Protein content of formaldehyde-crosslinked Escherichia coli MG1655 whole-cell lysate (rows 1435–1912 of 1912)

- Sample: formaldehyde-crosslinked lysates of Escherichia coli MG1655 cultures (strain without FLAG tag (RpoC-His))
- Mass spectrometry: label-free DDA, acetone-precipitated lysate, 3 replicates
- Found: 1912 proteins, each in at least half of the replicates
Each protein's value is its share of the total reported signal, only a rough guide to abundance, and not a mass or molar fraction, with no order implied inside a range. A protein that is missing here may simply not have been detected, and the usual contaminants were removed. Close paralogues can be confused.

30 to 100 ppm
Protein AmpE (ampE); Bis(5'-nucleosyl)-tetraphosphatase [symmetrical] (apaH); Acetylornithine/succinyldiaminopimelate aminotransferase (argD); Ankyrin repeat protein A (arpA); Arginine ABC transporter permease protein ArtQ (artQ); ATP-dependent dethiobiotin synthetase BioD 2 (bioD2); Bifunctional ligase/repressor BirA (birA); Corrinoid adenosyltransferase (btuR); Colicin I receptor (cirA); Cysteine synthase B (cysM); Antitoxin DinJ (dinJ); Methylglyoxal reductase DkgB (dkgB); D-serine dehydratase (dsdA); HTH-type transcriptional regulator EbgR (ebgR); Ethanolamine ammonia-lyase large subunit (eutB).
DNA-binding transcriptional activator EvgA (evgA); Exu regulon transcriptional regulator (exuR); Fe(3+) dicitrate transport protein FecA (fecA); Flagellar hook protein FlgE (flgE); Fructoselysine 6-phosphate deglycase (frlB); Cell division protein FtsL (ftsL); L-fucose operon activator (fucR); Quinoprotein glucose dehydrogenase (gcd); Glycolate oxidase iron-sulfur subunit (glcF); Glutaredoxin 1 (grxA); HTH-type transcriptional regulator HdfR (hdfR); Glutamyl-tRNA reductase (hemA); HTH-type transcriptional regulator HexR (hexR); Imidazole glycerol phosphate synthase subunit HisF (hisF); DNA polymerase III subunit delta (holA).
Heat shock protein HslJ (hslJ); Ketol-acid reductoisomerase (NADP(+)) (ilvC); Branched-chain-amino-acid aminotransferase (ilvE); 3-deoxy-D-manno-octulosonate 8-phosphate phosphatase KdsC (kdsC); Beta-galactosidase (lacZ); Lipopolysaccharide assembly protein B (lapB); Protein MalY (malY); Multidrug resistance protein MdtE (mdtE); 1,4-dihydroxy-2-naphthoyl-CoA hydrolase (menI); Intermembrane phospholipid transport system binding protein MlaB (mlaB); Peptidoglycan glycosyltransferase MrdB (mrdB); Cell shape-determining protein MreC (mreC); G/U mismatch-specific DNA glycosylase (mug); Formamidopyrimidine-DNA glycosylase (mutM); Endonuclease 4 (nfo).
Nickel-responsive regulator (nikR); Bifunctional NAD(P)H-hydrate repair enzyme Nnr (nnr); HTH-type transcriptional repressor NsrR (nsrR); ADP compounds hydrolase NudE (nudE); NADH-quinone oxidoreductase subunit N (nuoN); Osmotically-inducible lipoprotein B (osmB); D-alanyl-D-alanine endopeptidase (pbpG); Phosphate regulon transcriptional regulatory protein PhoB (phoB); Multiphosphoryl transfer protein 2 (ptsA); [Ribosomal protein uS5]-alanine N-acetyltransferase (rimJ); 23S rRNA (uracil(747)-C(5))-methyltransferase RlmC (rlmC); Ribosomal RNA large subunit methyltransferase F (rlmF); Ribosomal RNA large subunit methyltransferase G (rlmG); Dual-specificity RNA pseudouridine synthase RluF (rluF); Ribosomal RNA small subunit methyltransferase J (rsmJ).
Probable ABC transporter periplasmic-binding protein SapA (sapA); Constitutive ornithine decarboxylase (speC); Periplasmic chaperone Spy (spy); Iron-sulfur cluster assembly protein SufA (sufA); Methyl-accepting chemotaxis protein II (tar); 3'-5' ssDNA/RNA exonuclease TatD (tatD); tRNA (cytidine(34)-2'-O)-methyltransferase (trmL); Trp operon repressor (trpR); Protein TusB (tusB); T-protein (tyrA); Ubiquinone biosynthesis accessory factor UbiJ (ubiJ); sn-glycerol-3-phosphate-binding periplasmic protein UgpB (ugpB); 3-deoxy-D-manno-octulosonic acid transferase (waaA); Lipopolysaccharide heptosyltransferase 1 (waaC); Putative lipopolysaccharide heptosyltransferase 4 (waaU).
Lipopolysaccharide core heptose(II) kinase WaaY (waaY); Putative lipopolysaccharide biosynthesis O-acetyl transferase WbbJ (wbbJ); UDP-N-acetyl-D-mannosaminuronic acid transferase (wecG); D-xylonate dehydratase YagF (yagF); 1-deoxyxylulose-5-phosphate synthase YajO (yajO); Uncharacterized oxidoreductase YbbO (ybbO); Mechanosensing system component YbdG (ybdG); Putative gluconeogenesis factor (ybhK); Uncharacterized protein YbiU (ybiU); Uncharacterized oxidoreductase YciK (yciK); UPF0283 membrane protein YcjF (ycjF); Ras-like GTPase YcjX (ycjX); Serine/threonine kinase YeaG (yeaG); Inner membrane protein YebE (yebE); Uncharacterized protein YehS (yehS).
Glycine betaine-binding protein YehZ (yehZ); Epimerase family protein YfcH (yfcH); UPF0235 protein YggU (yggU); Disulfide-bond oxidoreductase YghU (yghU); Luciferase-like monooxygenase (yhbW); dTTP/UTP pyrophosphatase (yhdE); Uncharacterized protein YhhA (yhhA); Uncharacterized HTH-type transcriptional regulator YieP (yieP); Uncharacterized protein YjbR (yjbR); Uncharacterized protein YkgG (ykgG); Probable L,D-transpeptidase YnhG (ynhG); Protein YnjB (ynjB); Thiosulfate sulfurtransferase YnjE (ynjE); Acetyltransferase YpeA (ypeA); Uncharacterized protein YpfJ (ypfJ).
Inner membrane protein YpjD (ypjD); N(4)-acetylcytidine amidohydrolase (yqfB); Cell division protein ZapE (zapE).

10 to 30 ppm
Bifunctional protein Aas (aas); Adenine permease AdeP (adeP); (S)-ureidoglycine aminohydrolase (allE); D-allose-binding periplasmic protein (alsB); N-acetylmuramoyl-L-alanine amidase AmiB (amiB); N-acetylmuramoyl-L-alanine amidase AmiD (amiD); Beta-lactamase (ampC); D-alanyl-D-alanine-carboxypeptidase/endopeptidase AmpH (ampH); Anhydro-N-acetylmuramic acid kinase (anmK); Lysine/arginine/ornithine-binding periplasmic protein (argT); Protein AroM (aroM); Arsenate reductase (arsC); Putative ABC transporter arginine-binding protein 2 (artI); Arginine ABC transporter permease protein ArtM (artM); HTH-type transcriptional regulator AscG (ascG); Regulatory protein AsnC (asnC); Regulatory protein AtoC (atoC); Cellulose biosynthesis protein BcsG (bcsG); Multiple stress resistance protein BhsA (bhsA).
Outer membrane lipoprotein Blc (blc); Branched-chain amino acid permease BrnQ (brnQ); Sensor histidine kinase BtsS (btsS); Vitamin B12-binding protein (btuF); Multifunctional CCA protein (cca); CDP-diacylglycerol pyrophosphatase (cdh); Cell division activator CedA (cedA); Sodium-potassium/proton antiporter ChaA (chaA); PTS system N,N'-diacetylchitobiose-specific EIIA component (chbA); Chemotaxis protein CheY (cheY); Protein phosphatase CheZ (cheZ); 3',5'-cyclic adenosine monophosphate phosphodiesterase CpdA (cpdA); Periplasmic protein CpxP (cpxP); Transcriptional regulatory protein CreB (creB); Cysteine desulfurase CsdA (csdA); Stationary phase-inducible protein CsiE (csiE); HTH-type transcriptional regulator CueR (cueR); NADPH-dependent curcumin reductase (curA); Transcriptional regulatory protein CusR (cusR).
K(+)/H(+) antiporter NhaP2 (cvrA); D-serine/D-alanine/glycine transporter (cycA); Siroheme synthase (cysG); Sulfite reductase [NADPH] hemoprotein beta-component (cysI); Sulfate adenylyltransferase subunit 1 (cysN); C4-dicarboxylic acid transporter DauA (dauA); DNA-cytosine methyltransferase (dcm); Deoxyribose operon repressor (deoR); Probable diguanylate cyclase DgcJ (dgcJ); Diguanylate cyclase DgcP (dgcP); Galactonate operon transcriptional repressor (dgoR); DNA damage-inducible protein I (dinI); Co-chaperone protein DjlA (djlA); Tat proofreading chaperone DmsD (dmsD); Replicative helicase loader DnaC (dnaC); DNA primase (dnaG); DNA polymerase III subunit epsilon (dnaQ); Transcriptional regulatory protein DpiA (dpiA); Dipeptide transport ATP-binding protein DppD (dppD).
Dipeptide and tripeptide permease A (dtpA); tRNA-dihydrouridine(16) synthase (dusC); Protein ElaA (elaA); Enterobactin synthase component F (entF); Murein hydrolase activator EnvC (envC); Tyrosine-protein kinase etk (etk); 3-ketoacyl-CoA thiolase FadI (fadI); Sulfur carrier protein FdhD (fdhD); Formate dehydrogenase-O iron-sulfur subunit (fdoH); Ferric enterobactin-binding periplasmic protein FepB (fepB); Ferric enterobactin transport ATP-binding protein FepC (fepC); Iron(3+)-hydroxamate-binding protein FhuD (fhuD); Basal-body rod modification protein FlgD (flgD); Flagellar basal-body rod protein FlgG (flgG); Flagellar L-ring protein (flgH); Flagella synthesis protein FlgN (flgN); Flagellar M-ring protein (fliF); Flagellum-specific ATP synthase (fliI); Flagellar protein FliL (fliL).
Flagellar motor switch protein FliN (fliN); Dihydroneopterin triphosphate 2'-epimerase (folX); Fumarate reductase subunit C (frdC); Probable fructoselysine utilization operon transcriptional repressor (frlR); DNA translocase FtsK (ftsK); Cell division protein FtsQ (ftsQ); Probable peptidoglycan glycosyltransferase FtsW (ftsW); L-fuculose phosphate aldolase (fucA); UPF0716 protein FxsA (fxsA); HTH-type transcriptional regulator GalR (galR); Galactose-1-phosphate uridylyltransferase (galT); NADP-specific glutamate dehydrogenase (gdhA); Glycerol dehydrogenase (gldA); Glycogen debranching enzyme (glgX); DNA-binding transcriptional regulator NtrC (glnG); Glutamate/aspartate import solute-binding protein (gltI); DNA helicase IV (helD); Antitoxin HigA (higA); 1-(5-phosphoribosyl)-5-[(5-phosphoribosylamino)methylideneamino] imidazole-4-carboxamide isomerase (hisA).
Histidinol dehydrogenase (hisD); Histidine/lysine/arginine/ornithine transport ATP-binding protein HisP (hisP); DNA polymerase III subunit delta' (holB); DNA polymerase III subunit psi (holD); DNA polymerase III subunit theta (holE); ATP-dependent RNA helicase HrpB (hrpB); Heat shock protein 15 (hslR); Protein HtrL (htrL); Prophage integrase IntA (intA); Prophage integrase IntF (intF); Prophage integrase IntS (intS); Ditrans,polycis-undecaprenyl-diphosphate synthase ((2E,6E)-farnesyl-diphosphate specific) (ispU); Sensor protein KdpD (kdpD); 2-dehydro-3-deoxy-D-gluconate 5-dehydrogenase (kduD); Alpha-ketoglutarate permease (kgtP); Low affinity potassium transport system protein Kup (kup); Lactose operon repressor (lacI); Uncharacterized tRNA/rRNA methyltransferase LasT (lasT); 3-isopropylmalate dehydratase small subunit (leuD).
Putative L-lactate dehydrogenase operon regulatory protein (lldR); LPS-assembly lipoprotein LptE (lptE); Lipid-A-disaccharide synthase (lpxB); Tetraacyldisaccharide 4'-kinase (lpxK); 3-hydroxy-5-phosphonooxypentane-2,4-dione thiolase (lsrF); Transcriptional regulator LsrR (lsrR); Lysine-sensitive aspartokinase 3 (lysC); Macrolide export protein MacA (macA); Antitoxin MazE (mazE); Type IV methyl-directed restriction enzyme EcoKMcrB subunit (mcrB); Multidrug resistance-like ATP-binding protein MdlB (mdlB); Multidrug resistance protein MdtA (mdtA); Multidrug resistance protein MdtK (mdtK); Isochorismate synthase MenF (menF); Cystathionine gamma-synthase (metB); D-methionine transport system permease protein MetI (metI); DNA-binding transcriptional activator MhpR (mhpR); DNA-binding transcriptional repressor Mlc (mlc); tRNA 5-methylaminomethyl-2-thiouridine biosynthesis bifunctional protein MnmC (mnmC).
Molybdopterin-synthase adenylyltransferase (moeB); Antitoxin MqsA (mqsA); Phospho-N-acetylmuramoyl-pentapeptide-transferase (mraY); Transcriptional regulator MraZ (mraZ); Type IV methyl-directed restriction enzyme EcoKMrr (mrr); Lipid II flippase MurJ (murJ); DNA mismatch repair protein MutL (mutL); Adenine DNA glycosylase (mutY); NAD kinase (nadK); 2,7-anhydro-N-acetylneuraminate hydratase (nanY); Periplasmic nitrate reductase (napA); Nitrate/nitrite sensor protein NarX (narX); Bacteriophage adsorption protein A (nfrA); Na(+)/H(+) antiporter NhaB (nhaB); Lipoprotein NlpE (nlpE); Endonuclease III (nth); NAD-capped RNA hydrolase NudC (nudC); Nucleoside permease NupG (nupG); Oligopeptide transport system permease protein OppC (oppC).
Aminodeoxychorismate synthase component 2 (pabA); 2-dehydropantoate 2-reductase (panE); Peptidyl-lysine N-acetyltransferase PatZ (patZ); Probable cyclic di-GMP phosphodiesterase PdeA (pdeA); Probable cyclic di-GMP phosphodiesterase PdeN (pdeN); Pyridoxine/pyridoxal/pyridoxamine kinase (pdxK); Phenylalanine-specific permease (pheP); Sensor protein PhoQ (phoQ); Lysophospholipase L2 (pldB); Phosphate acyltransferase (plsX); Phosphoenolpyruvate synthase regulatory protein (ppsR); NAD-dependent dihydropyrimidine dehydrogenase subunit PreT (preT); Replication restart protein PriA (priA); Replication restart protein PriC (priC); Antitoxin PrlF (prlF); 2-methylisocitrate lyase (prpB); Pseudouridine-5'-phosphate glycosidase (psuG); 5-oxoprolinase subunit B (pxpB); 5-oxoprolinase subunit C (pxpC).
Orotate phosphoribosyltransferase (pyrE); DNA-binding transcriptional repressor RacR (racR); Replication-associated recombination protein A (rarA); UPF0125 protein RatB (ratB); Regulatory ATPase RavA (ravA); RecBCD enzyme subunit RecB (recB); ATP-dependent DNA helicase RecQ (recQ); 23S rRNA (uracil(1939)-C(5))-methyltransferase RlmD (rlmD); Ribosomal large subunit pseudouridine synthase E (rluE); Ribonuclease HI (rnhA); HTH-type transcriptional regulator RpiR (rpiR); Ribosomal RNA small subunit methyltransferase D (rsmD); Ribosomal RNA small subunit methyltransferase F (rsmF); HTH-type transcriptional repressor RspR (rspR); Regulator of RpoS (rssB); Ion-translocating oxidoreductase complex subunit B (rsxB); Holliday junction branch migration complex subunit RuvA (ruvA); Succinate semialdehyde dehydrogenase [NAD(P)+] Sad (sad); Protein nucleotidyltransferase SelO (selO).
Sugar fermentation stimulation protein A (sfsA); Phosphohistidine phosphatase SixA (sixA); Probable DNA endonuclease SmrA (smrA); Bifunctional (p)ppGpp synthase/hydrolase SpoT (spoT); tRNA-specific adenosine deaminase (tadA); Trans-aconitate 2-methyltransferase (tam); Translocation and assembly module subunit TamA (tamA); tRNA-uridine aminocarboxypropyltransferase (tapT); L-cystine-binding protein TcyJ (tcyJ); Hydroxymethylpyrimidine/phosphomethylpyrimidine kinase (thiD); tRNA(Ile)-lysidine synthase (tilS); Tol-Pal system protein TolA (tolA); Tol-Pal system protein TolR (tolR); DNA topoisomerase 3 (topB); TorCAD operon transcriptional regulatory protein TorR (torR); Periplasmic trehalase (treA); tRNA (adenine(37)-N6)-methyltransferase (trmO); tRNA pseudouridine synthase C (truC); DNA replication terminus site-binding protein (tus).
Sulfurtransferase TusE (tusE); Probable protein kinase UbiB (ubiB); Chorismate pyruvate-lyase (ubiC); Glycerophosphodiester phosphodiesterase, cytoplasmic (ugpQ); HTH-type transcriptional regulator UidR (uidR); Uxu operon transcriptional regulator (uxuR); Lipopolysaccharide 1,6-galactosyltransferase (waaB); Lipopolysaccharide glucosyltransferase WaaG (waaG); Lipopolysaccharide core heptose(I) kinase WaaP (waaP); Lipopolysaccharide core biosynthesis protein WaaS (waaS); Rhamnosyltransferase WbbL (wbbL); TDP-N-acetylfucosamine:lipid II N-acetylfucosaminyltransferase (wecF); Exodeoxyribonuclease 7 large subunit (xseA); Xylose operon regulatory protein (xylR); DNA gyrase inhibitor YacG (yacG); Uncharacterized HTH-type transcriptional regulator YafC (yafC); Omega-amidase YafV (yafV); Putative HNH nuclease YajD (yajD); Inner membrane transport protein YajR (yajR).
Uncharacterized HTH-type transcriptional regulator YbaQ (ybaQ); Uncharacterized protein YbgS (ybgS); Sugar phosphatase YbiV (ybiV); 5-amino-6-(5-phospho-D-ribitylamino)uracil phosphatase YbjI (ybjI); Putative transport protein YbjL (ybjL); UPF0145 protein YbjQ (ybjQ); Probable L,D-transpeptidase YcbB (ycbB); Inner membrane protein YccF (yccF); Probable phosphatase YcdX (ycdX); Protein YceI (yceI); UPF0260 protein YcgN (ycgN); Acyl-CoA thioester hydrolase YciA (yciA); UPF0259 membrane protein YciC (yciC); Protein YciF (yciF); Protein YciI (yciI); L-Ala-D/L-Glu epimerase (ycjG); Uncharacterized protein YdcH (ydcH); Uncharacterized protein YdhJ (ydhJ); Putative transport protein YdiK (ydiK).
Uncharacterized protein YeaC (yeaC); Uncharacterized lipoprotein YeaY (yeaY); Uncharacterized protein YebY (yebY); Inner membrane protein YedI (yedI); Mannosyl-3-phosphoglycerate phosphatase (yedP); Putative uncharacterized protein YeeL (yeeL); Inner membrane protein YeeR (yeeR); UPF0053 protein YegH (yegH); Uncharacterized protein YegU (yegU); S-formylglutathione hydrolase YeiG (yeiG); Outer membrane protein YfaZ (yfaZ); Uncharacterized protein YfeD (yfeD); tRNA1(Val) (adenine(37)-N6)-methyltransferase (yfiC); UPF0053 inner membrane protein YfjD (yfjD); Thiosulfate sulfurtransferase YgaP (ygaP); Uncharacterized protein YggN (yggN); Uncharacterized oxidoreductase YgjR (ygjR); UPF0597 protein YhaM (yhaM); Protein/nucleic acid deglycase 2 (yhbO).
Quercetin 2,3-dioxygenase (yhhW); Inner membrane protein YhjD (yhjD); Uncharacterized protein YibQ (yibQ); Uncharacterized protein YidR (yidR); Medium/long-chain acyl-CoA thioesterase YigI (yigI); Uncharacterized protein YihM (yihM); Protein YjdM (yjdM); Uncharacterized N-acetyltransferase YjgM (yjgM); Uncharacterized protein YjgR (yjgR); Probable 2-dehydro-3-deoxy-D-pentonate aldolase YjhH (yjhH); Uncharacterized protein YjjU (yjjU); Inosine/xanthosine triphosphatase (yjjX); Uncharacterized protein YmgD (ymgD); Uncharacterized protein YmjA (ymjA); UPF0482 protein YnfB (ynfB); UPF0181 protein YoaH (yoaH); Transcriptional regulatory protein YpdB (ypdB); Probable acetyl-CoA acetyltransferase (yqeF); Inner membrane transport protein YqeG (yqeG).
Putative pre-16S rRNA nuclease (yqgF); Protein YqjC (yqjC); Inner membrane protein YqjE (yqjE); Uncharacterized protein YrbL (yrbL); Protein YrdA (yrdA); Putative carboxymethylenebutenolidase (ysgA); Cell division protein YtfB (ytfB); Iron-sulfur cluster repair protein YtfE (ytfE); Zinc transport protein ZntB (zntB); Zinc import ATP-binding protein ZnuC (znuC); Transcriptional regulatory protein ZraR (zraR).

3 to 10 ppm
Putative aga operon transcriptional repressor (agaR); Putative acyl-CoA dehydrogenase AidB (aidB); Putative membrane-bound redox modulator Alx (alx); N-succinylglutamate 5-semialdehyde dehydrogenase (astD); Cyclic di-GMP binding protein BcsE (bcsE); ATP-dependent dethiobiotin synthetase BioD 1 (bioD1); Dephospho-CoA kinase (coaE); Prophage repressor CohE (cohE); Cytochrome bo(3) ubiquinol oxidase subunit 3 (cyoC); ATP-dependent RNA helicase DbpA (dbpA); Diacylglycerol kinase (dgkA); Deoxyguanosinetriphosphate triphosphohydrolase (dgt); Envelope biogenesis factor ElyC (elyC); Flagellar assembly protein FliH (fliH).
Regulator of sigma S factor FliZ (fliZ); Glycine cleavage system transcriptional activator (gcvA); Sensory histidine kinase/phosphatase NtrB (glnL); Transcription elongation factor GreB (greB); Serine/threonine-protein kinase toxin HipA (hipA); DNA polymerase III subunit chi (holC); Transposase InsC for insertion element IS2K (insC6/insC5/insC4/…); Putative transposase InsL for insertion sequence element IS186C (insL3/insL2/insL1); Potassium-transporting ATPase ATP-binding subunit (kdpB); NADPH:quinone oxidoreductase MdaB (mdaB); Multidrug resistance-like ATP-binding protein MdlA (mdlA); 2-succinyl-6-hydroxy-2,4-cyclohexadiene-1-carboxylate synthase (menH); 5-methyltetrahydropteroyltriglutamate--homocysteine methyltransferase (metE); Membrane-bound lytic murein transglycosylase C (mltC).
Molybdenum cofactor guanylyltransferase (mobA); Molybdenum import ATP-binding protein ModC (modC); Nicotinate-nucleotide adenylyltransferase (nadD); Glutaredoxin-like protein NrdH (nrdH); Outer membrane protein W (ompW); Polyamine export protein (paeA); Pyridoxal kinase PdxY (pdxY); Phosphate transport system permease protein PstA (pstA); 5-oxoprolinase subunit A (pxpA); Ribose import permease protein RbsC (rbsC); RecBCD enzyme subunit RecD (recD); Protein SanA (sanA); Putrescine export system permease protein SapC (sapC); Putrescine export system ATP-binding protein SapD (sapD).
Protein SlyX (slyX); DNA-3-methyladenine glycosylase 1 (tag); L-cystine transport system ATP-binding protein TcyN (tcyN); Thiamine import ATP-binding protein ThiQ (thiQ); Sulfurtransferase TusD (tusD); Putative uric acid sigma-54-dependent transcriptional regulator UacR (uacR); Transcriptional regulatory protein UhpA (uhpA); Beta-glucuronidase (uidA); Probable 3-deoxy-manno-octulosonic acid transferase (waaZ); D-xylose-binding periplasmic protein (xylF); Inner membrane protein YagU (yagU); UPF0178 protein YaiI (yaiI); Uncharacterized protein YbdF (ybdF); Inner membrane protein YbhL (ybhL).
Uncharacterized protein YciH (yciH); Uncharacterized sugar kinase YdjH (ydjH); Uncharacterized protein YeaO (yeaO); Uncharacterized protein YejA (yejA); UPF0208 membrane protein YfbV (yfbV); Protein YfgG (yfgG); Flap endonuclease Xni (ygdG); Pyridoxal phosphate homeostasis protein (yggS); Lipoprotein YghG (yghG); Intermembrane phospholipid transporter YhdP (yhdP); Uncharacterized HTH-type transcriptional regulator YihL (yihL); UPF0381 protein YiiS (yiiS); Toxin YjjJ (yjjJ); UPF0266 membrane protein YobD (yobD).
HTH-type transcriptional regulator YqhC (yqhC).

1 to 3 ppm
DNA repair protein RecN (recN); RNA polymerase sigma factor RpoH (rpoH); Uncharacterized protein YjbD (yjbD).